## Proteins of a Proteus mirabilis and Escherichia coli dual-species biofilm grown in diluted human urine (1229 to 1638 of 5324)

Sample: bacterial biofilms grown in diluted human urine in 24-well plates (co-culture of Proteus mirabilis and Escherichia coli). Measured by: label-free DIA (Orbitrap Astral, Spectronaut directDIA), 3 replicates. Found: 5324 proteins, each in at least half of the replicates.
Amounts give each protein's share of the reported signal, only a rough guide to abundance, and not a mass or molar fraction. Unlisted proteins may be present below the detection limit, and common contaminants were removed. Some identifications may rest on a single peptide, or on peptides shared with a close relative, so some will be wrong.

1229. WP_004249296.1 (multifunctional transcriptional regulator/nicotinamide-nucleotide adenylyltransferase/ribosylnicotinamide kinase NadR)	0.016%
1230. WP_000961959.1 (anaerobic C4-dicarboxylate transporter DcuA)	0.016%
1231. WP_004246404.1 (hypothetical protein)	0.016%
1232. WP_004244677.1 (membrane integrity-associated transporter subunit PqiC)	0.016%
1233. gcvP (Glycine dehydrogenase (decarboxylating)) from Escherichia coli	0.016%
1234. WP_004249106.1 (ribosome biogenesis GTP-binding protein YihA/YsxC)	0.016%
1235. WP_012368493.1 (lysine-sensitive aspartokinase 3)	0.016%
1236. WP_001216531.1 (glycine betaine/L-proline ABC transporter substrate-binding protein ProX)	0.016%
1237. WP_004249623.1 (LysM-like peptidoglycan-binding domain-containing protein)	0.016%
1238. WP_001529058.1 (alpha/beta hydrolase)	0.016%
1239. WP_012368792.1 (acetyl-CoA C-acyltransferase FadA)	0.016%
1240. rnb (Exoribonuclease 2) from Proteus mirabilis	0.016%
1241. WP_004251191.1 (amidohydrolase)	0.016%
1242. WP_004245037.1 (ABC transporter ATP-binding protein)	0.016%
1243. WP_000002950.1 (ribonuclease E inhibitor RraB)	0.016%
1244. WP_012368075.1 (NADH:flavin oxidoreductase/NADH oxidase)	0.016%
1245. WP_000091263.1 (1-phosphofructokinase)	0.016%
1246. WP_004251042.1 (putative quinol monooxygenase)	0.016%
1247. WP_004246871.1 (acetylornithine/succinyldiaminopimelate transaminase)	0.016%
1248. WP_000071137.1 (phosphoglucosamine mutase)	0.016%
1249. arnC (Undecaprenyl-phosphate 4-deoxy-4-formamido-L-arabinose transferase) from Proteus mirabilis	0.016%
1250. WP_000754733.1 (SDR family oxidoreductase)	0.016%
1251. WP_000646033.1 (division/outer membrane stress-associated lipid-binding lipoprotein)	0.016%
1252. WP_000228937.1 (G/U mismatch-specific DNA glycosylase)	0.016%
1253. WP_001295575.1 (L-threonylcarbamoyladenylate synthase)	0.016%
1254. rapA (RNA polymerase-associated protein RapA) from Proteus mirabilis	0.016%
1255. WP_004245953.1 (ParA family protein)	0.016%
1256. WP_001304288.1 (methyl-accepting chemotaxis protein II)	0.016%
1257. WP_004242908.1 (RidA family protein)	0.016%
1258. WP_001118464.1 (molecular chaperone DnaJ)	0.016%
1259. WP_001295260.1 (Sec-independent protein translocase subunit TatA)	0.016%
1260. mraY (Phospho-N-acetylmuramoyl-pentapeptide-transferase) from Proteus mirabilis	0.016%
1261. WP_004244182.1 (linear amide C-N hydrolase)	0.016%
1262. WP_001286823.1 (isoleucine--tRNA ligase)	0.016%
1263. WP_004243902.1 (ATP-dependent RNA helicase SrmB)	0.016%
1264. WP_004242632.1 (TRAP transporter permease)	0.016%
1265. WP_000210739.1 (3-hydroxyacyl-ACP dehydratase FabZ)	0.016%
1266. hisF (Imidazole glycerol phosphate synthase subunit HisF) from Proteus mirabilis	0.016%
1267. WP_012367558.1 (pyrroline-5-carboxylate reductase)	0.016%
1268. WP_000155661.1 (MmcQ/YjbR family DNA-binding protein)	0.016%
1269. rpsP (Small ribosomal subunit protein bS16) from Proteus mirabilis	0.016%
1270. WP_004243188.1 (siderophore-interacting protein)	0.016%
1271. WP_000692760.1 (NADPH-dependent aldehyde reductase YahK)	0.016%
1272. WP_001025326.1 (arginine--tRNA ligase)	0.016%
1273. WP_001293344.1 (HslU--HslV peptidase ATPase subunit)	0.016%
1274. WP_004249223.1 (SGNH/GDSL hydrolase family protein)	0.016%
1275. WP_000165876.1 (isochorismate family cysteine hydrolase YcaC)	0.015%
1276. WP_000337076.1 (asparagine synthase B)	0.015%
1277. WP_004253041.1 (oligoribonuclease)	0.015%
1278. WP_000765756.1 (glutathione transferase GstA)	0.015%
1279. WP_000125016.1 ((d)CMP kinase)	0.015%
1280. WP_001298661.1 (Re/Si-specific NAD(P)(+) transhydrogenase subunit alpha)	0.015%
1281. fdhE (Protein FdhE homolog) from Proteus mirabilis	0.015%
1282. WP_000593994.1 (methionine ABC transporter ATP-binding protein MetN)	0.015%
1283. WP_004246681.1 (sodium-dependent transporter)	0.015%
1284. WP_012368022.1	0.015%
1285. WP_001443070.1 (chaperedoxin)	0.015%
1286. minE (Cell division topological specificity factor) from Proteus mirabilis	0.015%
1287. WP_002413645.1	0.015%
1288. WP_004245293.1 (BolA family iron metabolism protein IbaG)	0.015%
1289. WP_004247101.1 (NAD(P)/FAD-dependent oxidoreductase)	0.015%
1290. WP_000712665.1 (OB fold stress tolerance protein YgiW)	0.015%
1291. WP_000759310.1 (spermidine/putrescine ABC transporter substrate-binding protein PotD)	0.015%
1292. rph (Ribonuclease PH) from Proteus mirabilis	0.015%
1293. WP_004249903.1 (envelope stress sensor histidine kinase CpxA)	0.015%
1294. WP_001298237.1 (D-hexose-6-phosphate mutarotase)	0.015%
1295. WP_001160187.1 (CDP-diacylglycerol--glycerol-3-phosphate 3-phosphatidyltransferase)	0.015%
1296. WP_001296261.1 (YfcZ/YiiS family protein)	0.015%
1297. WP_001298414.1 (acetylglutamate kinase)	0.015%
1298. rsgA (Small ribosomal subunit biogenesis GTPase RsgA) from Proteus mirabilis	0.015%
1299. WP_000070491.1 (two-component system response regulator NarL)	0.015%
1300. WP_004243747.1 (hypothetical protein)	0.015%
1301. WP_000969372.1 (peptidylprolyl isomerase)	0.015%
1302. WP_012368893.1 (type II toxin-antitoxin system RelE/ParE family toxin)	0.015%
1303. WP_004243818.1 (tetratricopeptide repeat protein)	0.015%
1304. WP_004246240.1 (preprotein translocase subunit SecG)	0.015%
1305. WP_004245342.1 (DNA-binding transcriptional regulator Fis)	0.015%
1306. WP_004250187.1 (NupC/NupG family nucleoside CNT transporter)	0.015%
1307. WP_004247592.1 (outer membrane assembly protein AsmA)	0.015%
1308. WP_012368134.1	0.015%
1309. WP_001350137.1 (6-phospho-beta-glucosidase BglA)	0.015%
1310. WP_001207539.1 (pyrimidine-specific ribonucleoside hydrolase RihA)	0.015%
1311. WP_004245072.1 (efflux RND transporter permease subunit)	0.015%
1312. WP_000999817.1 (sugar kinase)	0.015%
1313. WP_000790168.1 (translation elongation factor 4)	0.015%
1314. WP_000619389.1 (Fe-S biogenesis protein NfuA)	0.015%
1315. WP_001280386.1 (Xaa-Pro aminopeptidase)	0.015%
1316. WP_004252261.1 (bifunctional chorismate mutase/prephenate dehydrogenase)	0.015%
1317. WP_004247653.1 (type VI secretion system contractile sheath small subunit)	0.015%
1318. WP_012367674.1 (pyridoxal phosphatase)	0.015%
1319. WP_012367583.1	0.015%
1320. WP_004247549.1 (tol-pal system-associated acyl-CoA thioesterase)	0.015%
1321. WP_000166454.1 (arsenate reductase (glutaredoxin))	0.015%
1322. WP_004244579.1 (L-asparaginase 2)	0.015%
1323. WP_004246202.1 (anaerobic ribonucleoside-triphosphate reductase)	0.015%
1324. WP_001077354.1 (sorbitol-6-phosphate dehydrogenase)	0.015%
1325. WP_000719791.1 (isoprenoid biosynthesis glyoxalase ElbB)	0.015%
1326. WP_000624295.1 (L-serine ammonia-lyase)	0.015%
1327. araB (Ribulokinase) from Escherichia coli	0.015%
1328. WP_012367467.1 (bifunctional diaminohydroxyphosphoribosylaminopyrimidine deaminase/5-amino-6-(5-phosphoribosylamino)uracil reductase RibD)	0.015%
1329. sstT (Serine/threonine transporter SstT) from Proteus mirabilis	0.015%
1330. WP_012367679.1	0.015%
1331. WP_001313644.1 (alkyl hydroperoxide reductase subunit F)	0.015%
1332. WP_001357687.1 (ubiquinone biosynthesis accessory factor UbiK)	0.015%
1333. ung (Uracil-DNA glycosylase) from Proteus mirabilis	0.015%
1334. WP_004244554.1 (ATP-dependent endonuclease)	0.015%
1335. WP_004242567.1 (DUF1480 family protein)	0.015%
1336. WP_001298010.1 (DNA topoisomerase (ATP-hydrolyzing) subunit B)	0.015%
1337. WP_001111200.1 (salmochelin/enterobactin export ABC transporter IroC)	0.015%
1338. WP_012367692.1 (histidinol dehydrogenase)	0.015%
1339. WP_004245665.1	0.015%
1340. WP_004245888.1 (spermidine/putrescine ABC transporter permease PotC)	0.015%
1341. WP_000262170.1 (L-glyceraldehyde 3-phosphate reductase)	0.014%
1342. WP_001148908.1 (OsmC family protein)	0.014%
1343. ribH (6,7-dimethyl-8-ribityllumazine synthase) from Proteus mirabilis	0.014%
1344. WP_001295296.1 (outer membrane protein OmpX)	0.014%
1345. WP_002388874.1 (endocarditis and biofilm-associated pilus major subunit EbpC)	0.014%
1346. WP_004245603.1 (TerD family protein)	0.014%
1347. WP_012367904.1 (alkyl hydroperoxide reductase subunit F)	0.014%
1348. WP_170827684.1 (NADH-quinone oxidoreductase subunit NuoG)	0.014%
1349. WP_000827407.1 (ribonuclease E)	0.014%
1350. WP_004242775.1 (tRNA (adenosine(37)-N6)-threonylcarbamoyltransferase complex dimerization subunit type 1 TsaB)	0.014%
1351. WP_000588838.1 (ABC transporter ATP-binding protein)	0.014%
1352. WP_000769307.1 (DUF1471 family protein YdgH)	0.014%
1353. WP_004247552.1 (cell division protein CpoB)	0.014%
1354. smpB (SsrA-binding protein) from Proteus mirabilis	0.014%
1355. WP_004245505.1 (N-acetylmuramoyl-L-alanine amidase AmiC)	0.014%
1356. WP_000347672.1 (2,3-dihydro-2,3-dihydroxybenzoate dehydrogenase EntA)	0.014%
1357. WP_000487600.1 (phosphocarrier protein Hpr)	0.014%
1358. WP_004246861.1 (YihD family protein)	0.014%
1359. WP_001188520.1 (transcriptional regulator)	0.014%
1360. mutS (DNA mismatch repair protein MutS) from Proteus mirabilis	0.014%
1361. WP_004248702.1 (hypothetical protein)	0.014%
1362. gpt (Xanthine-guanine phosphoribosyltransferase) from Proteus mirabilis	0.014%
1363. plsB (Glycerol-3-phosphate acyltransferase) from Proteus mirabilis	0.014%
1364. WP_004250688.1 (TIGR01777 family oxidoreductase)	0.014%
1365. WP_000784342.1 (YbgS-like family protein)	0.014%
1366. WP_012367568.1	0.014%
1367. WP_012368457.1	0.014%
1368. WP_000779093.1 (glycerophosphodiester phosphodiesterase)	0.014%
1369. WP_000963841.1 (nucleoside-diphosphate kinase)	0.014%
1370. WP_012368513.1 (ABC transporter ATP-binding protein)	0.014%
1371. WP_000922440.1 (phosphatidate cytidylyltransferase)	0.014%
1372. WP_001295270.1 (Z-ring associated protein ZapG)	0.014%
1373. WP_001162189.1 (metalloprotease PmbA)	0.014%
1374. WP_000062611.1 (30S ribosomal protein S8)	0.014%
1375. WP_000083983.1 (copper-exporting P-type ATPase CopA)	0.014%
1376. WP_004246875.1 (phosphoribulokinase)	0.014%
1377. WP_012368149.1 (colicin transporter)	0.014%
1378. WP_000450588.1 (tRNA-binding protein)	0.014%
1379. WP_012368495.1	0.014%
1380. tsaD (tRNA N6-adenosine threonylcarbamoyltransferase) from Proteus mirabilis	0.014%
1381. WP_000527849.1	0.014%
1382. WP_012368177.1	0.014%
1383. WP_001298241.1 (selenide, water dikinase SelD)	0.014%
1384. WP_000106821.1 (hexitol phosphatase HxpB)	0.014%
1385. WP_004243216.1 (betaine-aldehyde dehydrogenase)	0.014%
1386. WP_012367691.1	0.014%
1387. WP_012368042.1	0.014%
1388. WP_004243145.1 (riboflavin synthase)	0.014%
1389. hmp (Flavohemoprotein) from Escherichia coli	0.014%
1390. WP_000373044.1 (NADP-specific glutamate dehydrogenase)	0.014%
1391. WP_000997423.1 (tRNA/rRNA methyltransferase)	0.014%
1392. WP_000089583.1 (TonB-dependent heme/hemoglobin receptor ChuA/ShuA)	0.014%
1393. WP_004246031.1 (PhoH family protein)	0.014%
1394. WP_000082846.1 (2-isopropylmalate synthase)	0.014%
1395. WP_000500991.1	0.014%
1396. WP_001305134.1 (outer membrane lipid asymmetry maintenance protein MlaD)	0.014%
1397. WP_004245528.1 (helix-turn-helix domain-containing protein)	0.014%
1398. WP_012368302.1	0.014%
1399. WP_004244048.1 (cell division protein ZapA)	0.014%
1400. rpmJ (Large ribosomal subunit protein bL36) from Proteus mirabilis	0.014%
1401. WP_012368793.1 (fatty acid oxidation complex subunit alpha FadB)	0.014%
1402. WP_004246042.1 (glutamate/aspartate ABC transporter permease GltK)	0.014%
1403. WP_004243574.1 (YlaC family protein)	0.014%
1404. WP_012368858.1 (murein transglycosylase)	0.014%
1405. WP_001295966.1 (NADH-quinone dehydrogenase)	0.014%
1406. WP_000214712.1 (putative selenium delivery protein YdfZ)	0.014%
1407. pdxB (Erythronate-4-phosphate dehydrogenase) from Proteus mirabilis	0.014%
1408. WP_001277561.1 (serine O-acetyltransferase)	0.014%
1409. WP_000589433.1 (2',3'-cyclic-nucleotide 2'-phosphodiesterase)	0.014%
1410. nqrD (Na(+)-translocating NADH-quinone reductase subunit D) from Proteus mirabilis	0.014%
1411. WP_004243726.1 (NUDIX hydrolase YfcD)	0.014%
1412. WP_012367634.1 (hypothetical protein)	0.014%
1413. ispH (4-hydroxy-3-methylbut-2-enyl diphosphate reductase) from Proteus mirabilis	0.014%
1414. PMI0721 (UPF0434 protein PMI0721) from Proteus mirabilis	0.014%
1415. WP_002355253.1 (dicarboxylate/amino acid:cation symporter)	0.014%
1416. WP_000912345.1 (cysteine--tRNA ligase)	0.014%
1417. WP_012368820.1	0.014%
1418. WP_001234777.1 (dCTP deaminase)	0.014%
1419. WP_004249303.1 (nucleotidyl transferase AbiEii/AbiGii toxin family protein)	0.014%
1420. WP_000350058.1 (protein YcaR)	0.014%
1421. WP_004249074.1 (ABC transporter substrate-binding protein)	0.014%
1422. WP_000789507.1 (NADH-quinone oxidoreductase subunit NuoF)	0.014%
1423. WP_012368489.1 (tRNA dihydrouridine(20/20a) synthase DusA)	0.014%
1424. WP_000675504.1 (bacterioferritin)	0.014%
1425. WP_000290576.1 (Slp family lipoprotein YeaY)	0.014%
1426. WP_000842109.1 (S-(hydroxymethyl)glutathione dehydrogenase)	0.014%
1427. WP_000543585.1 (4-hydroxy-tetrahydrodipicolinate reductase)	0.014%
1428. WP_012367766.1	0.014%
1429. glpK (Glycerol kinase) from Escherichia coli	0.014%
1430. WP_001336900.1 (isochorismate synthase EntC)	0.013%
1431. WP_012367565.1	0.013%
1432. WP_001243437.1 (small heat shock chaperone IbpA)	0.013%
1433. WP_000689844.1 (5'-methylthioadenosine/S-adenosylhomocysteine nucleosidase)	0.013%
1434. WP_004245896.1 (replicative DNA helicase)	0.013%
1435. WP_001029106.1 (L-methionine (R)-S-oxide reductase)	0.013%
1436. WP_000425646.1 (acetolactate synthase 3 large subunit)	0.013%
1437. WP_000062997.1 (NADH-quinone oxidoreductase subunit NuoA)	0.013%
1438. WP_004243437.1 (polyphosphate kinase 1)	0.013%
1439. WP_000160795.1 (glutathione-disulfide reductase)	0.013%
1440. WP_012368881.1 (hypothetical protein)	0.013%
1441. WP_000170355.1 (glucokinase)	0.013%
1442. WP_001117001.1 (RNA polymerase-associated protein RapA)	0.013%
1443. WP_004242773.1 (RidA family protein)	0.013%
1444. WP_001239436.1 (cytochrome o ubiquinol oxidase subunit II)	0.013%
1445. WP_000437380.1 (RNA polymerase sigma factor RpoD)	0.013%
1446. WP_012367816.1 (SDR family oxidoreductase)	0.013%
1447. WP_004245025.1 (FTR1 family protein)	0.013%
1448. WP_004247008.1 (DUF1869 domain-containing protein)	0.013%
1449. WP_012368836.1 (lipid asymmetry maintenance protein MlaB)	0.013%
1450. WP_000438582.1 (mannonate dehydratase)	0.013%
1451. gmhB (D-glycero-beta-D-manno-heptose-1,7-bisphosphate 7-phosphatase) from Escherichia coli	0.013%
1452. WP_004243270.1 (MipA/OmpV family protein)	0.013%
1453. WP_004242992.1 (DUF1283 family protein)	0.013%
1454. WP_004253037.1 (N-acetylmuramoyl-L-alanine amidase)	0.013%
1455. WP_001296291.1 (ribosome biogenesis GTPase Der)	0.013%
1456. WP_012368894.1 (type II toxin-antitoxin system Phd/YefM family antitoxin)	0.013%
1457. WP_004246620.1 (cation acetate symporter)	0.013%
1458. WP_000443690.1 (NAD-dependent DNA ligase LigA)	0.013%
1459. WP_000228655.1 (PTS mannose transporter subunit IID)	0.013%
1460. WP_001192278.1 (3-deoxy-7-phosphoheptulonate synthase)	0.013%
1461. WP_012367640.1	0.013%
1462. WP_020803325.1 (replication initiation protein)	0.013%
1463. WP_004246449.1 (tRNA (uridine(34)/cytosine(34)/5-carboxymethylaminomethyluridine(34)-2'-O)-methyltransferase TrmL)	0.013%
1464. WP_004248213.1 (ABC transporter ATP-binding protein)	0.013%
1465. WP_086935843.1	0.013%
1466. WP_000386733.1 (NADH-quinone oxidoreductase subunit NuoB)	0.013%
1467. WP_001443198.1 (spermidine/putrescine ABC transporter substrate-binding protein PotF)	0.013%
1468. WP_000431376.1 (RNA chaperone ProQ)	0.013%
1469. WP_001192980.1 (fumarate reductase (quinol) flavoprotein subunit)	0.013%
1470. WP_012368235.1	0.013%
1471. WP_012368329.1 (TIGR04211 family SH3 domain-containing protein)	0.013%
1472. prfB (Peptide chain release factor 2) from Proteus mirabilis	0.013%
1473. WP_004249014.1 (cold-shock protein)	0.013%
1474. WP_002356846.1 (tryptophan--tRNA ligase)	0.013%
1475. WP_012367579.1 (GntR family transcriptional regulator)	0.013%
1476. rdgB (dITP/XTP pyrophosphatase) from Escherichia coli	0.013%
1477. ribA (GTP cyclohydrolase-2) from Proteus mirabilis	0.013%
1478. WP_004244003.1 (hypothetical protein)	0.013%
1479. WP_004243251.1 (UTP--glucose-1-phosphate uridylyltransferase GalU)	0.013%
1480. WP_000283664.1 (zinc-binding phosphatase)	0.013%
1481. WP_004247076.1 (23S rRNA pseudouridine(955/2504/2580) synthase RluC)	0.013%
1482. WP_004242524.1 (helix-turn-helix transcriptional regulator)	0.013%
1483. WP_004252125.1 (C4-dicarboxylate transporter DcuC)	0.013%
1484. WP_001107167.1 (histidine--tRNA ligase)	0.013%
1485. WP_000253506.1 (hydroxycarboxylate dehydrogenase HcXB)	0.013%
1486. WP_000209826.1 (NAD(P)H-flavin reductase)	0.013%
1487. WP_012368181.1	0.013%
1488. WP_000801125.1 (transcription antitermination factor NusB)	0.013%
1489. WP_000158159.1 (YaiI/YqxD family protein)	0.013%
1490. WP_004246921.1 (YjaG family protein)	0.013%
1491. WP_004252510.1 (iron ABC transporter permease)	0.013%
1492. pyrE (Orotate phosphoribosyltransferase) from Proteus mirabilis	0.013%
1493. hisB (Histidine biosynthesis bifunctional protein HisB) from Escherichia coli	0.013%
1494. WP_004247085.1 (3-oxoacyl-ACP reductase FabG)	0.013%
1495. WP_012368006.1 (murein tripeptide/oligopeptide ABC transporter ATP binding protein OppF)	0.013%
1496. WP_012368551.1 (Fe(2+) transporter permease subunit FeoB)	0.013%
1497. WP_000351450.1 (oxygen-insensitive NAD(P)H nitroreductase)	0.013%
1498. murC (UDP-N-acetylmuramate--L-alanine ligase) from Proteus mirabilis	0.013%
1499. WP_001031530.1 (YciN family protein)	0.013%
1500. WP_000984517.1 (protease HtpX)	0.013%
1501. WP_000805462.1 (3-methyl-2-oxobutanoate hydroxymethyltransferase)	0.013%
1502. WP_000246575.1 (class 1b ribonucleoside-diphosphate reductase subunit alpha)	0.013%
1503. WP_000394106.1 (L-asparaginase 2)	0.013%
1504. WP_000558209.1 (DUF4156 domain-containing protein)	0.013%
1505. WP_012368840.1	0.013%
1506. WP_012367836.1 (lipid IV(A) 4-amino-4-deoxy-L-arabinosyltransferase)	0.013%
1507. WP_004247079.1 (23S rRNA accumulation protein YceD)	0.013%
1508. WP_004243693.1 (NADH-quinone oxidoreductase subunit NuoE)	0.013%
1509. rplV (Large ribosomal subunit protein uL22) from Proteus mirabilis	0.013%
1510. WP_012368671.1	0.013%
1511. pyrD (Dihydroorotate dehydrogenase (quinone)) from Proteus mirabilis	0.013%
1512. WP_000719965.1 (YfeK family protein)	0.013%
1513. WP_000013141.1	0.013%
1514. WP_036896103.1 (YciN family protein)	0.013%
1515. WP_000423742.1 (adenylosuccinate lyase)	0.013%
1516. WP_004249153.1 (hypothetical protein)	0.013%
1517. WP_004246309.1 (archaetidylserine decarboxylase)	0.013%
1518. WP_004245944.1 (hypothetical protein)	0.013%
1519. WP_012368392.1 (DNA methyltransferase)	0.012%
1520. WP_004245322.1 (metalloprotease TldD)	0.012%
1521. WP_001366457.1 (recombination-associated protein RdgC)	0.012%
1522. WP_001295292.1 (glutathione S-transferase GstB)	0.012%
1523. WP_004244778.1 (carbon storage regulator CsrA)	0.012%
1524. WP_000253975.1 (glucose-1-phosphate adenylyltransferase)	0.012%
1525. maeA (NAD-dependent malic enzyme) from Escherichia coli	0.012%
1526. WP_000565966.1 (acyl-ACP--UDP-N-acetylglucosamine O-acyltransferase)	0.012%
1527. WP_001168544.1 (glycine--tRNA ligase subunit alpha)	0.012%
1528. WP_004249056.1 (DUF488 family protein)	0.012%
1529. WP_012367592.1 (S-(hydroxymethyl)glutathione dehydrogenase/class III alcohol dehydrogenase)	0.012%
1530. WP_004247593.1 (anaerobic C4-dicarboxylate transporter DcuC)	0.012%
1531. WP_004249659.1 (iron donor protein CyaY)	0.012%
1532. WP_000138282.1 (glutamine-hydrolyzing GMP synthase)	0.012%
1533. nrdR (Transcriptional repressor NrdR) from Proteus mirabilis	0.012%
1534. WP_004245814.1 (gluconate transporter)	0.012%
1535. lacZ (Beta-galactosidase) from Escherichia coli	0.012%
1536. WP_001262188.1 (DNA-binding transcriptional regulator KdgR)	0.012%
1537. WP_004248914.1 (metalloprotease PmbA)	0.012%
1538. WP_000108172.1 (monothiol glutaredoxin 4)	0.012%
1539. WP_004248647.1 (Cys-tRNA(Pro)/Cys-tRNA(Cys) deacylase YbaK)	0.012%
1540. WP_004244838.1 (membrane-bound lytic murein transglycosylase MltC)	0.012%
1541. WP_000710769.1 (50S ribosomal protein L31)	0.012%
1542. WP_012367838.1	0.012%
1543. WP_004249546.1 (ribokinase)	0.012%
1544. WP_004249424.1 (citrate:proton symporter)	0.012%
1545. WP_000059466.1 (30S ribosomal protein S15)	0.012%
1546. WP_001005579.1 (phosphoenolpyruvate carboxylase)	0.012%
1547. WP_012368666.1	0.012%
1548. WP_004246049.1 (ribosome silencing factor)	0.012%
1549. WP_004246659.1 (inorganic phosphate transporter PitA)	0.012%
1550. WP_000371658.1 (MDR efflux pump AcrAB transcriptional activator RobA)	0.012%
1551. WP_000145975.1 (23S rRNA (uridine(2552)-2'-O)-methyltransferase RlmE)	0.012%
1552. WP_004245208.1 (bifunctional riboflavin kinase/FAD synthetase)	0.012%
1553. WP_004246264.1 (gamma-glutamylcyclotransferase)	0.012%
1554. WP_004252226.1 (S-formylglutathione hydrolase)	0.012%
1555. WP_002408743.1	0.012%
1556. WP_001222189.1 (siderophore salmochelin receptor IroN)	0.012%
1557. WP_000948732.1 (glycerol-3-phosphate transporter)	0.012%
1558. atpC (ATP synthase epsilon chain) from Proteus mirabilis	0.012%
1559. WP_000804726.1 (peptide chain release factor 1)	0.012%
1560. WP_004243781.1 (helix-turn-helix transcriptional regulator)	0.012%
1561. WP_004245012.1 (ferric ABC transporter ATP-binding protein)	0.012%
1562. WP_001313620.1 (porphobilinogen synthase)	0.012%
1563. WP_004244589.1 (lipid A ABC transporter ATP-binding protein/permease MsbA)	0.012%
1564. WP_012368669.1	0.012%
1565. WP_000386565.1 (DNA-binding protein YbiB)	0.012%
1566. WP_000595482.1 (UDP-3-O-acyl-N-acetylglucosamine deacetylase)	0.012%
1567. WP_004244916.1 (AbgT family transporter)	0.012%
1568. WP_004247634.1 (chromosome partition protein MukE)	0.012%
1569. anmK (Anhydro-N-acetylmuramic acid kinase) from Proteus mirabilis	0.012%
1570. WP_001201849.1 (omptin family outer membrane protease OmpT)	0.012%
1571. WP_004245815.1 (gluconokinase)	0.012%
1572. WP_004244944.1 (YetF domain-containing protein)	0.012%
1573. WP_004247976.1 (hypothetical protein)	0.012%
1574. WP_000816280.1 (ribulose-phosphate 3-epimerase)	0.012%
1575. rodZ (Cytoskeleton protein RodZ) from Escherichia coli	0.012%
1576. ubiD (3-octaprenyl-4-hydroxybenzoate carboxy-lyase) from Proteus mirabilis	0.012%
1577. WP_004243732.1 (cell division protein DedD)	0.012%
1578. WP_012368031.1 (ChaN family lipoprotein)	0.012%
1579. WP_012368012.1 (NAD-dependent epimerase)	0.012%
1580. mraZ (Transcriptional regulator MraZ) from Proteus mirabilis	0.012%
1581. WP_004248437.1 (Fe-S cluster assembly transcriptional regulator IscR)	0.012%
1582. WP_000214176.1 (DUF2569 domain-containing protein)	0.012%
1583. tgt (Queuine tRNA-ribosyltransferase) from Proteus mirabilis	0.012%
1584. WP_004245045.1 (PAS domain-containing protein)	0.012%
1585. WP_012367964.1	0.012%
1586. WP_004247972.1 (lipoprotein)	0.012%
1587. WP_001297922.1 (mannose-1-phosphate guanyltransferase)	0.012%
1588. panD (Aspartate 1-decarboxylase) from Proteus mirabilis	0.012%
1589. WP_012368299.1	0.012%
1590. rraB (Regulator of ribonuclease activity B) from Proteus mirabilis	0.012%
1591. fmt (Methionyl-tRNA formyltransferase) from Escherichia coli	0.012%
1592. WP_004242568.1 (MlaD family protein)	0.012%
1593. WP_012368413.1	0.012%
1594. WP_012367699.1	0.012%
1595. WP_001015709.1 (NIS family aerobactin synthetase IucC)	0.012%
1596. WP_004249667.1 (glucose-1-phosphate thymidylyltransferase RfbA)	0.012%
1597. WP_001265481.1 (two-component system response regulator PhoP)	0.012%
1598. WP_004243260.1 (NAD(P)H nitroreductase)	0.012%
1599. WP_004245405.1 (anaerobic glycerol-3-phosphate dehydrogenase subunit A)	0.012%
1600. WP_001297917.1 (colibactin biosynthesis aminomalonyl-acyl carrier protein ClbE)	0.012%
1601. WP_000084762.1 (nitrite reductase small subunit NirD)	0.012%
1602. WP_004248889.1 (glycerophosphoryl diester phosphodiesterase)	0.012%
1603. WP_004244575.1 (pyruvate formate lyase 1-activating protein)	0.012%
1604. WP_004244444.1 (molybdate ABC transporter ATP-binding protein ModF)	0.012%
1605. rplW (Large ribosomal subunit protein uL23) from Proteus mirabilis	0.012%
1606. zraP (Signaling pathway modulator ZraP) from Escherichia coli	0.012%
1607. WP_001305196.1 (50S ribosomal protein L3 N(5)-glutamine methyltransferase)	0.012%
1608. WP_001213845.1 (glycine C-acetyltransferase)	0.012%
1609. WP_004244690.1 (CoA-binding protein)	0.012%
1610. WP_001287134.1 (glutamine--tRNA ligase)	0.012%
1611. WP_004246669.1 (common pilus major fimbrillin subunit EcpA)	0.012%
1612. WP_000702647.1 (nitrate reductase subunit beta)	0.012%
1613. WP_001143120.1 (YccJ family protein)	0.012%
1614. WP_004243093.1 (transcriptional regulator TyrR)	0.012%
1615. nqrE (Na(+)-translocating NADH-quinone reductase subunit E) from Proteus mirabilis	0.011%
1616. WP_012367705.1	0.011%
1617. WP_000144571.1 (cysteine desulfurase SufS)	0.011%
1618. WP_004250835.1 (M15 family metallopeptidase)	0.011%
1619. WP_004245545.1 (type 3 dihydrofolate reductase)	0.011%
1620. WP_004249101.1 (dipeptide ABC transporter ATP-binding subunit DppF)	0.011%
1621. WP_001304750.1 (trifunctional transcriptional regulator/proline dehydrogenase/L-glutamate gamma-semialdehyde dehydrogenase)	0.011%
1622. WP_012367721.1	0.011%
1623. WP_004244320.1 (Dyp-type peroxidase)	0.011%
1624. WP_004245024.1 (cupredoxin domain-containing protein)	0.011%
1625. WP_001443216.1 (NADPH-dependent ferric chelate reductase NfeF)	0.011%
1626. WP_004248913.1 (ribosome biogenesis factor YjgA)	0.011%
1627. htpX (Protease HtpX) from Proteus mirabilis	0.011%
1628. WP_000717694.1 (nitrogen regulatory protein P-II)	0.011%
1629. proB (Glutamate 5-kinase) from Proteus mirabilis	0.011%
1630. selA (L-seryl-tRNA(Sec) selenium transferase) from Proteus mirabilis	0.011%
1631. WP_001295473.1 (uracil phosphoribosyltransferase)	0.011%
1632. WP_012368312.1	0.011%
1633. WP_000776774.1 (phospholipid-binding lipoprotein MlaA)	0.011%
1634. WP_012367680.1 (ATP-dependent RNA helicase RhlE)	0.011%
1635. hisG (ATP phosphoribosyltransferase) from Proteus mirabilis	0.011%
1636. WP_000202155.1 (STY4534 family ICE replication protein)	0.011%
1637. WP_004245785.1 (hypothetical protein)	0.011%
1638. WP_004246290.1 (ribosome rescue GTPase HflX)	0.011%